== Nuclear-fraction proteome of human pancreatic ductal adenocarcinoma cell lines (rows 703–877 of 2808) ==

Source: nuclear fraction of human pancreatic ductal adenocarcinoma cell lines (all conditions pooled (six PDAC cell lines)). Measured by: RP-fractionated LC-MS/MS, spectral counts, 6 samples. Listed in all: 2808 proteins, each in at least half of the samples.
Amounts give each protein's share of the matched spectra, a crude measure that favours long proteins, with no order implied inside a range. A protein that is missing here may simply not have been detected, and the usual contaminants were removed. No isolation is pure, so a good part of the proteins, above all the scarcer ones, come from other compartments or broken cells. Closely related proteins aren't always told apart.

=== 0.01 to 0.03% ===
{"gene": "AAAS", "protein_name": "Aladin", "known_location": "nucleus and nuclear pore complex"}
{"gene": "AAR2", "protein_name": "Protein AAR2 homolog", "known_location": ""}
{"gene": "AGRN", "protein_name": "Agrin", "known_location": "secreted and extracellular space"}
{"gene": "AHNAK2", "protein_name": "Protein AHNAK2", "known_location": "nucleus"}
{"gene": "AK2", "protein_name": "Adenylate kinase 2, mitochondrial", "known_location": "mitochondrion"}
{"gene": "AKAP8", "protein_name": "A-kinase anchor protein 8", "known_location": "nucleus and nucleolus"}
{"gene": "ALDH18A1", "protein_name": "Delta-1-pyrroline-5-carboxylate synthase", "known_location": "mitochondrion"}
{"gene": "ALDH2", "protein_name": "Aldehyde dehydrogenase, mitochondrial", "known_location": "mitochondrion"}
{"gene": "ANP32B", "protein_name": "Acidic leucine-rich nuclear phosphoprotein 32 family member B", "known_location": "nucleus and cytoplasm"}
{"gene": "ANXA11", "protein_name": "Annexin A11", "known_location": "cytoplasm and melanosome"}
{"gene": "AQR", "protein_name": "RNA helicase aquarius", "known_location": "nucleus and nucleoplasm"}
{"gene": "ARPC4", "protein_name": "Actin-related protein 2/3 complex subunit 4", "known_location": "cytoplasm and cytoskeleton"}
{"gene": "ATAD3A", "protein_name": "ATPase family AAA domain-containing protein 3A", "known_location": "mitochondrion"}
{"gene": "ATP2B4", "protein_name": "Plasma membrane calcium-transporting ATPase 4", "known_location": "cell membrane and cell projection"}
{"gene": "ATP5MG", "protein_name": "ATP synthase F(0) complex subunit g, mitochondrial", "known_location": "mitochondrion"}
{"gene": "ATP5MK", "protein_name": "ATP synthase F(0) complex subunit k, mitochondrial", "known_location": "mitochondrion"}
{"gene": "ATP6AP2", "protein_name": "Renin receptor", "known_location": "endoplasmic reticulum and lysosome"}
{"gene": "BAG6", "protein_name": "Large proline-rich protein BAG6", "known_location": "cytoplasm and cytosol"}
{"gene": "BOP1", "protein_name": "Ribosome biogenesis protein BOP1", "known_location": "nucleus and nucleolus"}
{"gene": "BSG", "protein_name": "Basigin", "known_location": "melanosome and cell membrane"}
{"gene": "BYSL", "protein_name": "Bystin", "known_location": "cytoplasm and nucleus"}
{"gene": "BZW1", "protein_name": "eIF5-mimic protein 2", "known_location": ""}
{"gene": "BZW2", "protein_name": "eIF5-mimic protein 1", "known_location": "cytoplasm"}
{"gene": "CAVIN1", "protein_name": "Caveolae-associated protein 1", "known_location": "membrane and caveola"}
{"gene": "CCNK", "protein_name": "Cyclin-K", "known_location": "nucleus"}
{"gene": "CDH2", "protein_name": "Cadherin-2", "known_location": "cell membrane and sarcolemma"}
{"gene": "CEACAM5", "protein_name": "Isoform of P06731, Carcinoembryonic antigen-related cell adhesion molecule 5", "known_location": ""}
{"gene": "CISD1", "protein_name": "CDGSH iron-sulfur domain-containing protein 1", "known_location": "mitochondrion"}
{"gene": "COPE", "protein_name": "Coatomer subunit epsilon", "known_location": "cytoplasm and Golgi"}
{"gene": "CORO1A", "protein_name": "Coronin-1A", "known_location": "cytoplasm and cytoskeleton"}
{"gene": "COX6C", "protein_name": "Cytochrome c oxidase subunit 6C", "known_location": "mitochondrion"}
{"gene": "CPSF7", "protein_name": "Cleavage and polyadenylation specificity factor subunit 7", "known_location": "nucleus and cytoplasm"}
{"gene": "CYP2S1", "protein_name": "Cytochrome P450 2S1", "known_location": "endoplasmic reticulum and microsome membrane"}
{"gene": "DDX54", "protein_name": "ATP-dependent RNA helicase DDX54", "known_location": "nucleus and nucleolus"}
{"gene": "DECR1", "protein_name": "2,4-dienoyl-CoA reductase [(3E)-enoyl-CoA-producing], mitochondrial", "known_location": "mitochondrion"}
{"gene": "DHRS7", "protein_name": "Dehydrogenase/reductase SDR family member 7", "known_location": "endoplasmic reticulum"}
{"gene": "DKC1", "protein_name": "H/ACA ribonucleoprotein complex subunit DKC1", "known_location": "nucleus and nucleolus"}
{"gene": "DNAJA3", "protein_name": "DnaJ homolog subfamily A member 3, mitochondrial", "known_location": "mitochondrion and cytoplasm"}
{"gene": "DNAJC8", "protein_name": "DnaJ homolog subfamily C member 8", "known_location": "nucleus"}
{"gene": "DNM2", "protein_name": "Dynamin-2", "known_location": "cytoplasm and cytoskeleton"}
{"gene": "ECPAS", "protein_name": "Proteasome adapter and scaffold protein ECM29", "known_location": "endoplasmic reticulum and endosome"}
{"gene": "EGFR", "protein_name": "Epidermal growth factor receptor", "known_location": "cell membrane and endoplasmic reticulum"}
{"gene": "EIF2S2", "protein_name": "Eukaryotic translation initiation factor 2 subunit 2", "known_location": "cytoplasm and cytosol"}
{"gene": "EIF2S3", "protein_name": "Eukaryotic translation initiation factor 2 subunit 3", "known_location": "cytoplasm and cytosol"}
{"gene": "EIF3B", "protein_name": "Eukaryotic translation initiation factor 3 subunit B", "known_location": "cytoplasm and stress granule"}
{"gene": "EIF4A2", "protein_name": "Eukaryotic initiation factor 4A-II", "known_location": ""}
{"gene": "EIF4G2", "protein_name": "Eukaryotic translation initiation factor 4 gamma 2", "known_location": ""}
{"gene": "EIF4H", "protein_name": "Eukaryotic translation initiation factor 4H", "known_location": "cytoplasm and perinuclear region"}
{"gene": "EIF5", "protein_name": "Eukaryotic translation initiation factor 5", "known_location": "cytoplasm"}
{"gene": "ELAVL1", "protein_name": "ELAV-like protein 1", "known_location": "cytoplasm and nucleus"}
{"gene": "ERGIC3", "protein_name": "Endoplasmic reticulum-Golgi intermediate compartment protein 3", "known_location": "endoplasmic reticulum and Golgi"}
{"gene": "ERLIN1", "protein_name": "Erlin-1", "known_location": "endoplasmic reticulum"}
{"gene": "ERP29", "protein_name": "Endoplasmic reticulum resident protein 29", "known_location": "endoplasmic reticulum and melanosome"}
{"gene": "ETFA", "protein_name": "Electron transfer flavoprotein subunit alpha, mitochondrial", "known_location": "mitochondrion"}
{"gene": "EXOC4", "protein_name": "Exocyst complex component 4", "known_location": "midbody and midbody ring"}
{"gene": "FDPS", "protein_name": "Farnesyl pyrophosphate synthase", "known_location": "cytoplasm"}
{"gene": "FEN1", "protein_name": "Flap endonuclease 1", "known_location": "nucleus and nucleolus"}
{"gene": "FUBP3", "protein_name": "Far upstream element-binding protein 3", "known_location": "nucleus"}
{"gene": "FUS", "protein_name": "RNA-binding protein FUS", "known_location": "nucleus"}
{"gene": "GNAI2", "protein_name": "Guanine nucleotide-binding protein G(i) subunit alpha-2", "known_location": "cytoplasm and cytoskeleton"}
{"gene": "GNAI3", "protein_name": "Guanine nucleotide-binding protein G(i) subunit alpha-3", "known_location": "cytoplasm and cell membrane"}
{"gene": "GOLGA2", "protein_name": "Golgin subfamily A member 2", "known_location": "Golgi and endoplasmic reticulum"}
{"gene": "GOLGB1", "protein_name": "Golgin subfamily B member 1", "known_location": "Golgi"}
{"gene": "GTF2I", "protein_name": "General transcription factor II-I", "known_location": "cytoplasm and nucleus"}
{"gene": "H2AC4", "protein_name": "Histone H2A type 1-B/E", "known_location": "nucleus and chromosome"}
{"gene": "HARS1", "protein_name": "Histidine--tRNA ligase, cytoplasmic", "known_location": "cytoplasm"}
{"gene": "HCCS", "protein_name": "Holocytochrome c-type synthase", "known_location": "mitochondrion and membrane"}
{"gene": "HIGD1A", "protein_name": "HIG1 domain family member 1A, mitochondrial", "known_location": "mitochondrion"}
{"gene": "HMGA1", "protein_name": "High mobility group protein HMG-I/HMG-Y", "known_location": "nucleus and chromosome"}
{"gene": "IFI16", "protein_name": "Gamma-interferon-inducible protein 16", "known_location": "nucleus and cytoplasm"}
{"gene": "ITGB5", "protein_name": "Integrin beta-5", "known_location": "cell membrane"}
{"gene": "KIAA2013", "protein_name": "Uncharacterized protein KIAA2013", "known_location": "membrane"}
{"gene": "KPNA1", "protein_name": "Importin subunit alpha-5", "known_location": "cytoplasm and nucleus"}
{"gene": "LAMB1", "protein_name": "Laminin subunit beta-1", "known_location": "secreted and extracellular space"}
{"gene": "LEMD3", "protein_name": "Inner nuclear membrane protein Man1", "known_location": "nucleus"}
{"gene": "LPCAT1", "protein_name": "Lysophosphatidylcholine acyltransferase 1", "known_location": "endoplasmic reticulum and Golgi"}
{"gene": "LYAR", "protein_name": "Cell growth-regulating nucleolar protein", "known_location": "nucleus and nucleolus"}
{"gene": "MAGOH", "protein_name": "Protein mago nashi homolog", "known_location": "nucleus and cytoplasm"}
{"gene": "MAN1B1", "protein_name": "Endoplasmic reticulum mannosyl-oligosaccharide 1,2-alpha-mannosidase", "known_location": "endoplasmic reticulum"}
{"gene": "MBNL1", "protein_name": "Muscleblind-like protein 1", "known_location": "nucleus and cytoplasm"}
{"gene": "MBOAT7", "protein_name": "Membrane-bound acylglycerophosphatidylinositol O-acyltransferase MBOAT7", "known_location": "endoplasmic reticulum"}
{"gene": "MCM4", "protein_name": "DNA replication licensing factor MCM4", "known_location": "nucleus and chromosome"}
{"gene": "MRPL1", "protein_name": "Large ribosomal subunit protein uL1m", "known_location": "mitochondrion"}
{"gene": "MRPL3", "protein_name": "Large ribosomal subunit protein uL3m", "known_location": "mitochondrion"}
{"gene": "MRPL46", "protein_name": "Large ribosomal subunit protein mL46", "known_location": "mitochondrion"}
{"gene": "MRPL9", "protein_name": "Large ribosomal subunit protein bL9m", "known_location": "mitochondrion"}
{"gene": "MRPS22", "protein_name": "Small ribosomal subunit protein mS22", "known_location": "mitochondrion"}
{"gene": "MRPS23", "protein_name": "Small ribosomal subunit protein mS23", "known_location": "mitochondrion"}
{"gene": "MRPS9", "protein_name": "Small ribosomal subunit protein uS9m", "known_location": "mitochondrion"}
{"gene": "MSH2", "protein_name": "DNA mismatch repair protein Msh2", "known_location": "nucleus and chromosome"}
{"gene": "MX2", "protein_name": "Interferon-induced GTP-binding protein Mx2", "known_location": "cytoplasm and nucleus"}
{"gene": "MYH10", "protein_name": "Myosin-10", "known_location": "cell projection and lamellipodium"}
{"gene": "NACA", "protein_name": "Nascent polypeptide-associated complex subunit alpha, muscle-specific form", "known_location": "cytoplasm and nucleus"}
{"gene": "NAMPT", "protein_name": "Nicotinamide phosphoribosyltransferase", "known_location": "nucleus and cytoplasm"}
{"gene": "NCAPG", "protein_name": "Condensin complex subunit 3", "known_location": "nucleus and cytoplasm"}
{"gene": "NCKAP1", "protein_name": "Nck-associated protein 1", "known_location": "cell membrane and cell projection"}
{"gene": "NDUFA8", "protein_name": "NADH dehydrogenase [ubiquinone] 1 alpha subcomplex subunit 8", "known_location": "mitochondrion"}
{"gene": "NDUFA9", "protein_name": "NADH dehydrogenase [ubiquinone] 1 alpha subcomplex subunit 9, mitochondrial", "known_location": "mitochondrion"}
{"gene": "NDUFB10", "protein_name": "NADH dehydrogenase [ubiquinone] 1 beta subcomplex subunit 10", "known_location": "mitochondrion"}
{"gene": "NDUFB4", "protein_name": "NADH dehydrogenase [ubiquinone] 1 beta subcomplex subunit 4", "known_location": "mitochondrion"}
{"gene": "NDUFS3", "protein_name": "NADH dehydrogenase [ubiquinone] iron-sulfur protein 3, mitochondrial", "known_location": "mitochondrion"}
{"gene": "NDUFS7", "protein_name": "NADH dehydrogenase [ubiquinone] iron-sulfur protein 7, mitochondrial", "known_location": "mitochondrion"}
{"gene": "NDUFV1", "protein_name": "NADH dehydrogenase [ubiquinone] flavoprotein 1, mitochondrial", "known_location": "mitochondrion"}
{"gene": "NIFK", "protein_name": "MKI67 FHA domain-interacting nucleolar phosphoprotein", "known_location": "nucleus and nucleolus"}
{"gene": "NOP2", "protein_name": "28S rRNA (cytosine(4447)-C(5))-methyltransferase", "known_location": "nucleus and nucleolus"}
{"gene": "NPLOC4", "protein_name": "Nuclear protein localization protein 4 homolog", "known_location": "cytoplasm and cytosol"}
{"gene": "NPM3", "protein_name": "Nucleoplasmin-3", "known_location": "nucleus and nucleolus"}
{"gene": "NSF", "protein_name": "Vesicle-fusing ATPase", "known_location": "cytoplasm"}
{"gene": "NUP85", "protein_name": "Nuclear pore complex protein Nup85", "known_location": "nucleus and nuclear pore complex"}
{"gene": "NUP98", "protein_name": "Nuclear pore complex protein Nup98-Nup96", "known_location": "nucleus and nuclear pore complex"}
{"gene": "OAS1", "protein_name": "2'-5'-oligoadenylate synthase 1", "known_location": "cytoplasm and mitochondrion"}
{"gene": "PDCD11", "protein_name": "Protein RRP5 homolog", "known_location": "nucleus and nucleolus"}
{"gene": "PDHA1", "protein_name": "Pyruvate dehydrogenase E1 component subunit alpha, somatic form, mitochondrial", "known_location": "mitochondrion"}
{"gene": "PDIA5", "protein_name": "Protein disulfide-isomerase A5", "known_location": "endoplasmic reticulum"}
{"gene": "PGRMC2", "protein_name": "Membrane-associated progesterone receptor component 2", "known_location": "membrane and nucleus"}
{"gene": "PLOD3", "protein_name": "Multifunctional procollagen lysine hydroxylase and glycosyltransferase LH3", "known_location": "rough endoplasmic reticulum and endoplasmic reticulum"}
{"gene": "PNKP", "protein_name": "Bifunctional polynucleotide phosphatase/kinase", "known_location": "nucleus and chromosome"}
{"gene": "PODXL", "protein_name": "Podocalyxin", "known_location": "apical cell membrane and cell projection"}
{"gene": "PPP2R1B", "protein_name": "Serine/threonine-protein phosphatase 2A 65 kDa regulatory subunit A beta isoform", "known_location": ""}
{"gene": "PRPF3", "protein_name": "U4/U6 small nuclear ribonucleoprotein Prp3", "known_location": "nucleus"}
{"gene": "PRPF40A", "protein_name": "Pre-mRNA-processing factor 40 homolog A", "known_location": "nucleus"}
{"gene": "PSMA5", "protein_name": "Proteasome subunit alpha type-5", "known_location": "cytoplasm and nucleus"}
{"gene": "PSMC3", "protein_name": "Isoform of P17980, 26S protease regulatory subunit 6A", "known_location": ""}
{"gene": "PSMC4", "protein_name": "26S proteasome regulatory subunit 6B", "known_location": "cytoplasm and nucleus"}
{"gene": "PSMD12", "protein_name": "26S proteasome non-ATPase regulatory subunit 12", "known_location": ""}
{"gene": "PSMD6", "protein_name": "26S proteasome non-ATPase regulatory subunit 6", "known_location": ""}
{"gene": "PSME1", "protein_name": "Proteasome activator complex subunit 1", "known_location": ""}
{"gene": "PSPC1", "protein_name": "Paraspeckle component 1", "known_location": "nucleus and nucleolus"}
{"gene": "PTBP3", "protein_name": "Polypyrimidine tract-binding protein 3", "known_location": ""}
{"gene": "PTGES3", "protein_name": "Prostaglandin E synthase 3", "known_location": "cytoplasm"}
{"gene": "PTRH2", "protein_name": "Peptidyl-tRNA hydrolase 2, mitochondrial", "known_location": "mitochondrion"}
{"gene": "PUM3", "protein_name": "Pumilio homolog 3", "known_location": "nucleus and nucleolus"}
{"gene": "PWP2", "protein_name": "Periodic tryptophan protein 2 homolog", "known_location": "nucleus and nucleolus"}
{"gene": "RAB11A", "protein_name": "Ras-related protein Rab-11A", "known_location": "cell membrane and endosome membrane"}
{"gene": "RAE1", "protein_name": "mRNA export factor RAE1", "known_location": "cytoplasm and nucleus"}
{"gene": "RB1", "protein_name": "Retinoblastoma-associated protein", "known_location": "nucleus and cytoplasm"}
{"gene": "RBM25", "protein_name": "RNA-binding protein 25", "known_location": "nucleus and cytoplasm"}
{"gene": "RBM39", "protein_name": "RNA-binding protein 39", "known_location": "nucleus"}
{"gene": "RCOR1", "protein_name": "REST corepressor 1", "known_location": "nucleus"}
{"gene": "RPL18A", "protein_name": "Large ribosomal subunit protein eL20", "known_location": "cytoplasm"}
{"gene": "RPS2", "protein_name": "Small ribosomal subunit protein uS5", "known_location": "cytoplasm and nucleus"}
{"gene": "RPS24", "protein_name": "Small ribosomal subunit protein eS24", "known_location": "cytoplasm and nucleus"}
{"gene": "RUVBL2", "protein_name": "RuvB-like 2", "known_location": "nucleus and nucleoplasm"}
{"gene": "SAMM50", "protein_name": "Sorting and assembly machinery component 50 homolog", "known_location": "mitochondrion and cytoplasm"}
{"gene": "SCD", "protein_name": "Stearoyl-CoA desaturase", "known_location": "endoplasmic reticulum"}
{"gene": "SEC24C", "protein_name": "Protein transport protein Sec24C", "known_location": "cytoplasmic vesicle and copii-coated vesicle membrane"}
{"gene": "SFN", "protein_name": "14-3-3 protein sigma", "known_location": "cytoplasm and nucleus"}
{"gene": "SFXN3", "protein_name": "Sideroflexin-3", "known_location": "mitochondrion"}
{"gene": "SMU1", "protein_name": "WD40 repeat-containing protein SMU1", "known_location": "cytoplasm and nucleus"}
{"gene": "SPCS2", "protein_name": "Signal peptidase complex subunit 2", "known_location": "endoplasmic reticulum"}
{"gene": "SRP54", "protein_name": "Signal recognition particle subunit SRP54", "known_location": "nucleus and cytoplasm"}
{"gene": "SRP68", "protein_name": "Signal recognition particle subunit SRP68", "known_location": "cytoplasm and nucleus"}
{"gene": "SRP72", "protein_name": "Signal recognition particle subunit SRP72", "known_location": "cytoplasm and endoplasmic reticulum"}
{"gene": "SRSF11", "protein_name": "Serine/arginine-rich splicing factor 11", "known_location": "nucleus"}
{"gene": "SRSF2", "protein_name": "Serine/arginine-rich splicing factor 2", "known_location": "nucleus and nucleoplasm"}
{"gene": "SRSF4", "protein_name": "Serine/arginine-rich splicing factor 4", "known_location": "nucleus"}
{"gene": "STAT1", "protein_name": "Signal transducer and activator of transcription 1-alpha/beta", "known_location": "cytoplasm and nucleus"}
{"gene": "TALDO1", "protein_name": "Transaldolase", "known_location": "nucleus and cytoplasm"}
{"gene": "TAP1", "protein_name": "Antigen peptide transporter 1", "known_location": "endoplasmic reticulum"}
{"gene": "TAPBP", "protein_name": "Tapasin", "known_location": "endoplasmic reticulum"}
{"gene": "TBRG4", "protein_name": "FAST kinase domain-containing protein 4", "known_location": "mitochondrion"}
{"gene": "TCERG1", "protein_name": "Transcription elongation regulator 1", "known_location": "nucleus"}
{"gene": "TIMM13", "protein_name": "Mitochondrial import inner membrane translocase subunit Tim13", "known_location": "mitochondrion"}
{"gene": "TIMM50", "protein_name": "Mitochondrial import inner membrane translocase subunit TIM50", "known_location": "mitochondrion and nucleus"}
{"gene": "TMED5", "protein_name": "Transmembrane emp24 domain-containing protein 5", "known_location": "endoplasmic reticulum and Golgi"}
{"gene": "TMEM205", "protein_name": "Transmembrane protein 205", "known_location": "membrane"}
{"gene": "TMEM97", "protein_name": "Sigma intracellular receptor 2", "known_location": "rough endoplasmic reticulum membrane and nucleus"}
{"gene": "TRRAP", "protein_name": "Transformation/transcription domain-associated protein", "known_location": "nucleus"}
{"gene": "U2AF1", "protein_name": "Splicing factor U2AF 35 kDa subunit", "known_location": "nucleus"}
{"gene": "UQCRB", "protein_name": "Cytochrome b-c1 complex subunit 7", "known_location": "mitochondrion"}
{"gene": "URB1", "protein_name": "Nucleolar pre-ribosomal-associated protein 1", "known_location": "nucleus and nucleolus"}
{"gene": "USP39", "protein_name": "Ubiquitin carboxyl-terminal hydrolase 39", "known_location": "nucleus"}
{"gene": "VAPB", "protein_name": "Vesicle-associated membrane protein-associated protein B/C", "known_location": "endoplasmic reticulum"}
{"gene": "WDR18", "protein_name": "WD repeat-containing protein 18", "known_location": "nucleus and nucleolus"}
{"gene": "YARS2", "protein_name": "Tyrosine--tRNA ligase, mitochondrial", "known_location": "mitochondrion"}